== Pseudomonas putida NRDE family protein (PP_5144) ==

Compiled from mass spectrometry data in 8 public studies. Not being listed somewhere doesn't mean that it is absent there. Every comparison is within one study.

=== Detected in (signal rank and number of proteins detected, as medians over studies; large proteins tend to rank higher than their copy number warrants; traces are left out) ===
cultured cells [#1200 of 2000 (7 studies, 920 to 1800)]

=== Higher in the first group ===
gacA deletion vs parent strain, in engineered Pseudomonas putida KT2440 strain 2162 cells: 3.4x (n=4)
24 h vs 8 h in deepwell plates, in Pseudomonas putida KT2440 engineered strain 2595: 3.1x (n=3)
48 h vs 8 h in deepwell plates, in Pseudomonas putida KT2440 engineered strain 2595: 3.1x (n=3)
24 h vs 8 h in tubes, in Pseudomonas putida KT2440 engineered strain 2595: 2.7x (n=3)
48 h vs 8 h in tubes, in Pseudomonas putida KT2440 engineered strain 2595: 5.3x (n=3)

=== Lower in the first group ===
isoprenol vs no isoprenol, in Pseudomonas putida KT2440 strain HGL0500 cultured in M9 glucose medium: 1.7x (n=3)